## Danio rerio HERV-H LTR-associating 2a, tandem duplicate 1 (hhla2a.1)

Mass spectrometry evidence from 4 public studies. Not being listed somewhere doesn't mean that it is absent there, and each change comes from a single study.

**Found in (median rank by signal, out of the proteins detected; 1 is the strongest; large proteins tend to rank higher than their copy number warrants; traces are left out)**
- larval trunk  #750 of 5700 (1 study)
- ventricle  #890 of 5000 (1 study)
- PAC2 cells  #1300 of 6400 (1 study)
- atrium  #2000 of 5300 (1 study)
- larva  #3900 of 6000 (1 study)

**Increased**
- day 28 (late stationary phase) vs day 4 (early exponential phase) [zebrafish PAC2 embryonic cell line cultured cells]: 1.6-fold (n=3)